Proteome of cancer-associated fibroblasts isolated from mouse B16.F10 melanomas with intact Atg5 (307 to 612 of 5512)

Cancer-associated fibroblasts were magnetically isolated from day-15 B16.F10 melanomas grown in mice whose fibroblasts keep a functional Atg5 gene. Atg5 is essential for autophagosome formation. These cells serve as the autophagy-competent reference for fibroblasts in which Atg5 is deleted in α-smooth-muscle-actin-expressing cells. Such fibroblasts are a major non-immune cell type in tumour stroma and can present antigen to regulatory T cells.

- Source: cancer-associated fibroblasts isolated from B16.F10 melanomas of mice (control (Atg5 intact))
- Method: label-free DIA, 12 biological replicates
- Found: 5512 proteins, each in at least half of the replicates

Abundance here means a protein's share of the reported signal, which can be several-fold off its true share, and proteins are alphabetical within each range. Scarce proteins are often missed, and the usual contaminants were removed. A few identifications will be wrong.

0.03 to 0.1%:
- Acly ATP-citrate synthase
- Actr2 Actin-related protein 2
- Actr3 Actin-related protein 3
- Adh5 Alcohol dehydrogenase class-3
- Akr1a1 Aldo-keto reductase family 1 member A1
- Aldh18a1 Delta-1-pyrroline-5-carboxylate synthase
- Anp32c/Anp32b/Anp32a Putative acidic leucine-rich nuclear phosphoprotein 32 family member C
- Anxa4 Annexin A4
- Anxa5 Annexin A5
- Apex1 DNA repair nuclease/redox regulator APEX1
- Apip Methylthioribulose-1-phosphate dehydratase
- Arl8a/Arl8b ADP-ribosylation factor-like protein 8A
- Arpc2 Actin-related protein 2/3 complex subunit 2
- Asns Asparagine synthetase [glutamine-hydrolyzing]
- Atic Bifunctional purine biosynthesis protein ATIC
- Atp5f1e ATP synthase F(1) complex subunit epsilon, mitochondrial
- Atp5pd ATP synthase peripheral stalk subunit d, mitochondrial
- Bcap31 B-cell receptor-associated protein 31
- Bpnt1 3'(2'),5'-bisphosphate nucleotidase 1
- C1qbp Complement component 1 Q subcomponent-binding protein, mitochondrial
- Calu Calumenin
- Capza2 F-actin-capping protein subunit alpha-2
- Capzb F-actin-capping protein subunit beta
- Cct5 T-complex protein 1 subunit epsilon
- Cd63 CD63 antigen
- Cnn3 Calponin-3
- Coro7 Coronin-7
- Cox4i1 Cytochrome c oxidase subunit 4 isoform 1, mitochondrial
- D1Pas1/Ddx3y/Ddx3x Putative ATP-dependent RNA helicase Pl10
- Dbi Acyl-CoA-binding protein
- Ddost Dolichyl-diphosphooligosaccharide--protein glycosyltransferase 48 kDa subunit
- Ddx21 Nucleolar RNA helicase 2
- Ddx5 Probable ATP-dependent RNA helicase DDX5
- Dlat Dihydrolipoyllysine-residue acetyltransferase component of pyruvate dehydrogenase complex, mitochondrial
- Dstn Destrin
- Dync1li1 Cytoplasmic dynein 1 light intermediate chain 1
- Ebp 3-beta-hydroxysteroid-Delta(8),Delta(7)-isomerase
- Eef1b Elongation factor 1-beta
- Eif2s3x/Eif2s3y Eukaryotic translation initiation factor 2 subunit 3, X-linked
- Eif3a Eukaryotic translation initiation factor 3 subunit A
- Eif3b Eukaryotic translation initiation factor 3 subunit B
- Eif3c Eukaryotic translation initiation factor 3 subunit C
- Eif4e Eukaryotic translation initiation factor 4E
- Eif4g1 Eukaryotic translation initiation factor 4 gamma 1
- Eif4h Eukaryotic translation initiation factor 4H
- Elavl1 ELAV-like protein 1
- Ephx1 Epoxide hydrolase 1
- Ero1a ERO1-like protein alpha
- Etfa Electron transfer flavoprotein subunit alpha, mitochondrial
- Ewsr1 RNA-binding protein EWS
- Exoc7 Exocyst complex component 7
- Fbl rRNA 2'-O-methyltransferase fibrillarin
- Fv4 MLV-related proviral Env polyprotein
- Galk1 Galactokinase
- Ganab Neutral alpha-glucosidase AB
- Gemin5 Gem-associated protein 5
- Gfm2 Ribosome-releasing factor 2, mitochondrial
- Gmfb Glia maturation factor beta
- Gspt1 Eukaryotic peptide chain release factor GTP-binding subunit ERF3A
- Hadhb Trifunctional enzyme subunit beta, mitochondrial
- Hdgf Hepatoma-derived growth factor
- Hint1 Adenosine 5'-monophosphoramidase HINT1
- Hmga1 High mobility group protein HMG-I/HMG-Y
- Hnrnpa0 Heterogeneous nuclear ribonucleoprotein A0
- Hsd17b12 Very-long-chain 3-oxoacyl-CoA reductase
- Iars1 Isoleucine--tRNA ligase, cytoplasmic
- Ide Insulin-degrading enzyme
- Idh3a Isocitrate dehydrogenase [NAD] subunit alpha, mitochondrial
- Idh3b Isocitrate dehydrogenase
- Lap3 Cytosol aminopeptidase
- Lars1 Leucine--tRNA ligase, cytoplasmic
- Macroh2a1 Core histone macro-H2A.1
- Magohb/Magoh Protein mago nashi homolog 2
- Mcm5 DNA replication licensing factor MCM5
- Me1 NADP-dependent malic enzyme
- Mif Macrophage migration inhibitory factor
- Mthfd2 Bifunctional methylenetetrahydrofolate dehydrogenase/cyclohydrolase, mitochondrial
- Mybbp1a Myb-binding protein 1A
- Nop56 Nucleolar protein 56
- Nup58 Nucleoporin p58/p45
- Pdxk Pyridoxal kinase
- Pfkl ATP-dependent 6-phosphofructokinase, liver type
- Phb1 Prohibitin 1
- Pls3 Plastin-3
- Ppa1 Inorganic pyrophosphatase
- Ppid Peptidyl-prolyl cis-trans isomerase D
- Prmt1 Protein arginine N-methyltransferase 1
- Prps1/Prps2 Ribose-phosphate pyrophosphokinase 1
- Psma3 Proteasome subunit alpha type-3
- Psma4 Proteasome subunit alpha type-4
- Psma6 Proteasome subunit alpha type-6
- Psmb1 Proteasome subunit beta type-1
- Psmb4 Proteasome subunit beta type-4
- Psmc2 26S proteasome regulatory subunit 7
- Psmd1 26S proteasome non-ATPase regulatory subunit 1
- Psmd7 26S proteasome non-ATPase regulatory subunit 7
- Psph Phosphoserine phosphatase
- Qars1 Glutamine--tRNA ligase
- Rab14 Ras-related protein Rab-14
- Rab38 Ras-related protein Rab-38
- Rbfox2 RNA binding protein fox-1 homolog 2
- Rbm3 RNA-binding protein 3
- Rbmxl1/Rbmx RNA binding motif protein, X-linked-like-1
- Rcc2 Protein RCC2
- Rdh11 Retinol dehydrogenase 11
- Renbp N-acylglucosamine 2-epimerase
- Reps1 RalBP1-associated Eps domain-containing protein 1
- Rhoc Rho-related GTP-binding protein RhoC
- Rnps1 RNA-binding protein with serine-rich domain 1
- Rpl27a Large ribosomal subunit protein uL15
- Rpl29 Large ribosomal subunit protein eL29
- Rpl35a Large ribosomal subunit protein eL33
- Rpn2 Dolichyl-diphosphooligosaccharide--protein glycosyltransferase subunit 2
- Rps10 Small ribosomal subunit protein eS10
- Rps12 Small ribosomal subunit protein eS12
- Rps20 Small ribosomal subunit protein uS10
- Rps29 Small ribosomal subunit protein uS14
- Rrbp1 Ribosome-binding protein 1
- Rsl1d1 Ribosomal L1 domain-containing protein 1
- Rsu1 Ras suppressor protein 1
- Rtn4 Reticulon-4
- Ruvbl2 RuvB-like 2
- Sdf2l1 Stromal cell-derived factor 2-like protein 1
- Sec61a1 Protein transport protein Sec61 subunit alpha isoform 1
- Septin2 Septin-2
- Sfpq Splicing factor, proline- and glutamine-rich
- Snrpd1 Small nuclear ribonucleoprotein Sm D1
- Snrpd3 Small nuclear ribonucleoprotein Sm D3
- Snrpf Small nuclear ribonucleoprotein F
- Srsf2 Serine/arginine-rich splicing factor 2
- St13 Hsc70-interacting protein
- Sub1 Activated RNA polymerase II transcriptional coactivator p15
- Syncrip Heterogeneous nuclear ribonucleoprotein Q
- Taldo1 Transaldolase
- Tmed10 Transmembrane emp24 domain-containing protein 10
- Tmed9 Transmembrane emp24 domain-containing protein 9
- Tra2b Transformer-2 protein homolog beta
- Trap1 Heat shock protein 75 kDa, mitochondrial
- Tufm Elongation factor Tu, mitochondrial
- Tut7 Terminal uridylyltransferase 7
- Uap1l1 UDP-N-acetylhexosamine pyrophosphorylase-like protein 1
- Uba1y/Uba1 Ubiquitin-like modifier-activating enzyme 1 Y
- Ube2m NEDD8-conjugating enzyme Ubc12
- Uqcrc2 Cytochrome b-c1 complex subunit 2, mitochondrial
- Uri1 Unconventional prefoldin RPB5 interactor
- Usp5 Ubiquitin carboxyl-terminal hydrolase 5
- Vdac2 Non-selective voltage-gated ion channel VDAC2
- Wars1 Tryptophan--tRNA ligase, cytoplasmic
- Ybx3 Y-box-binding protein 3
- Ywhah 14-3-3 protein eta

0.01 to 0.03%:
- Acadl Long-chain specific acyl-CoA dehydrogenase, mitochondrial
- Acadsb Short/branched chain specific acyl-CoA dehydrogenase, mitochondrial
- Acat2 Acetyl-CoA acetyltransferase, cytosolic
- Adam9 Disintegrin and metalloproteinase domain-containing protein 9
- Adsl Adenylosuccinate lyase
- Agk Acylglycerol kinase, mitochondrial
- Ahcy Adenosylhomocysteinase
- Aifm1 Apoptosis-inducing factor 1, mitochondrial
- Akr1b7 Aldo-keto reductase family 1 member B7
- Akr1b8 Aldose reductase-related protein 2
- Aldh9a1 4-trimethylaminobutyraldehyde dehydrogenase
- Alyref/Alyref2 THO complex subunit 4
- Anxa6 Annexin A6
- Arf2 ADP-ribosylation factor 2
- Arf4 ADP-ribosylation factor 4
- Arl1 ADP-ribosylation factor-like protein 1
- Arl8b ADP-ribosylation factor-like protein 8B
- Arpc1b Actin-related protein 2/3 complex subunit 1B
- Arpc4 Actin-related protein 2/3 complex subunit 4
- Arpin Arpin
- Atp2a2 Sarcoplasmic/endoplasmic reticulum calcium ATPase 2
- Atp5mf ATP synthase F(0) complex subunit f, mitochondrial
- Atp5pb ATP synthase peripheral stalk subunit b, mitochondrial
- Atp6v0a1 V-type proton ATPase 116 kDa subunit a 1
- Bsg Basigin
- Btf3 Transcription factor BTF3
- Camk2d Calcium/calmodulin-dependent protein kinase type II subunit delta
- Cand1 Cullin-associated NEDD8-dissociated protein 1
- Capg Macrophage-capping protein
- Ccdc127 Coiled-coil domain-containing protein 127
- Cct6a T-complex protein 1 subunit zeta
- Cnbp CCHC-type zinc finger nucleic acid binding protein
- Copa Coatomer subunit alpha
- Copb1 Coatomer subunit beta
- Copb2 Coatomer subunit beta'
- Cotl1 Coactosin-like protein
- Csnk2a1 Casein kinase II subunit alpha
- Csrp1 Cysteine and glycine-rich protein 1
- Cstb Cystatin-B
- Cttn Src substrate cortactin
- Cyb5r1 NADH-cytochrome b5 reductase 1
- Ddx39a ATP-dependent RNA helicase DDX39A
- Dek Protein DEK
- Dld Dihydrolipoyl dehydrogenase, mitochondrial
- Dnajb11 DnaJ homolog subfamily B member 11
- Dnajc3 DnaJ homolog subfamily C member 3
- Eif1a/Eif1ax Eukaryotic translation initiation factor 1A
- Eif2s2 Eukaryotic translation initiation factor 2 subunit 2
- Eif3d Eukaryotic translation initiation factor 3 subunit D
- Eif3g Eukaryotic translation initiation factor 3 subunit G
- Eif4a3 Eukaryotic initiation factor 4A-III
- Eif4b Eukaryotic translation initiation factor 4B
- Eif4g2 Eukaryotic translation initiation factor 4 gamma 2
- Eif6 Eukaryotic translation initiation factor 6
- Eno3 Beta-enolase
- Etf1 Eukaryotic peptide chain release factor subunit 1
- Ezr Ezrin
- Galm Galactose mutarotase
- Gfus GDP-L-fucose synthase
- Glo1 Lactoylglutathione lyase
- Glrx3 Glutaredoxin-3
- Gns N-acetylglucosamine-6-sulfatase
- Gspt2/Gspt1 Eukaryotic peptide chain release factor GTP-binding subunit ERF3B
- Gsta4 Glutathione S-transferase A4
- Gstm1 Glutathione S-transferase Mu 1
- H1-3 Histone H1.3
- H3c1/H3c2 Histone H3.1
- Hmgb3 High mobility group protein B3
- Hnrnpm Heterogeneous nuclear ribonucleoprotein M
- Hnrnpul1 Heterogeneous nuclear ribonucleoprotein U-like protein 1
- Hsd17b4 Peroxisomal multifunctional enzyme type 2
- Iars2 Isoleucine--tRNA ligase, mitochondrial
- Idh1 Isocitrate dehydrogenase [NADP] cytoplasmic
- Idh3g Isocitrate dehydrogenase [NAD] subunit gamma 1, mitochondrial
- Iqgap1 Ras GTPase-activating-like protein IQGAP1
- Itpa Inosine triphosphate pyrophosphatase
- Khdrbs1 KH domain-containing, RNA-binding, signal transduction-associated protein 1
- Lamp2 Lysosome-associated membrane glycoprotein 2
- Larp7 La-related protein 7
- Manf Mesencephalic astrocyte-derived neurotrophic factor
- Map1b Microtubule-associated protein 1B
- Map4 Microtubule-associated protein 4
- Mars1 Methionine--tRNA ligase, cytoplasmic
- Mcm2 DNA replication licensing factor MCM2
- Mcm3 DNA replication licensing factor MCM3
- Mcm4 DNA replication licensing factor MCM4
- Mov10 Putative helicase MOV-10
- Mtch2 Mitochondrial carrier homolog 2
- Myl12b Myosin regulatory light chain 12B
- Nampt Nicotinamide phosphoribosyltransferase
- Nans N-acetylneuraminate-9-phosphate synthase
- Ndrg1 Protein NDRG1
- Nono Non-POU domain-containing octamer-binding protein
- Nsf Vesicle-fusing ATPase
- Nsfl1c NSFL1 cofactor p47
- Nudc Nuclear migration protein nudC
- Paics Bifunctional phosphoribosylaminoimidazole carboxylase/phosphoribosylaminoimidazole succinocarboxamide synthetase
- Pc Pyruvate carboxylase, mitochondrial
- Pcbp2/Pcbp3 Poly(rC)-binding protein 2
- Pck2 Phosphoenolpyruvate carboxykinase [GTP], mitochondrial
- Pdap1 28 kDa heat- and acid-stable phosphoprotein
- Pdha1 Pyruvate dehydrogenase E1 component subunit alpha, somatic form, mitochondrial
- Pdhb Pyruvate dehydrogenase E1 component subunit beta, mitochondrial
- Plg Plasminogen
- Plp1 Myelin proteolipid protein
- Ppp1cb Serine/threonine-protein phosphatase PP1-beta catalytic subunit
- Prkcsh Glucosidase 2 subunit beta
- Psma2 Proteasome subunit alpha type-2
- Psmb6 Proteasome subunit beta type-6
- Psmc1 26S proteasome regulatory subunit 4
- Psmc3 26S proteasome regulatory subunit 6A
- Psmc6 26S proteasome regulatory subunit 10B
- Psmd11 26S proteasome non-ATPase regulatory subunit 11
- Psmd2 26S proteasome non-ATPase regulatory subunit 2
- Psmd3 26S proteasome non-ATPase regulatory subunit 3
- Psmd6 26S proteasome non-ATPase regulatory subunit 6
- Ptma Prothymosin alpha
- Pwp1 Periodic tryptophan protein 1 homolog
- Rab1a Ras-related protein Rab-1A
- Rab5c Ras-related protein Rab-5C
- Rac1 Ras-related C3 botulinum toxin substrate 1
- Ranbp1 Ran-specific GTPase-activating protein
- Rap1a/Rap1b Ras-related protein Rap-1A
- Rbbp4 Histone-binding protein RBBP4
- Rbm39 RNA-binding protein 39
- Rpl23a Large ribosomal subunit protein uL23
- Rtkn Rhotekin
- Sacs Sacsin
- Sec23b Protein transport protein Sec23B
- Septin7 Septin-7
- Slc3a2 Amino acid transporter heavy chain SLC3A2
- Smc2 Structural maintenance of chromosomes protein 2
- Snrpa1 U2 small nuclear ribonucleoprotein A'
- Snu13 NHP2-like protein 1
- Tecpr1 Tectonin beta-propeller repeat-containing protein 1
- Tecr Very-long-chain enoyl-CoA reductase
- Tln1 Talin-1
- Tmed2 Transmembrane emp24 domain-containing protein 2
- Tpm3-rs7 Tropomyosin 3, related sequence 7
- Tpt1 Translationally-controlled tumor protein
- Trim56 E3 ubiquitin-protein ligase TRIM56
- Tubb6 Tubulin beta-6 chain
- Txnl1 Thioredoxin-like protein 1
- Txnrd1 Thioredoxin reductase 1, cytoplasmic
- Tyw5 tRNA wybutosine-synthesizing protein 5
- Ube2l3 Ubiquitin-conjugating enzyme E2 L3
- Ubr4 E3 ubiquitin-protein ligase UBR4
- Uggt1 UDP-glucose:glycoprotein glucosyltransferase 1
- Uqcrc1 Cytochrome b-c1 complex subunit 1, mitochondrial
- Usp14 Ubiquitin carboxyl-terminal hydrolase 14
- Utp14a U3 small nucleolar RNA-associated protein 14 homolog A
- Vapa Vesicle-associated membrane protein-associated protein A
- Vars1 Valine--tRNA ligase
- Vdac3 Non-selective voltage-gated ion channel VDAC3
- Wbp2 WW domain-binding protein 2
- Wdr12 Ribosome biogenesis protein WDR12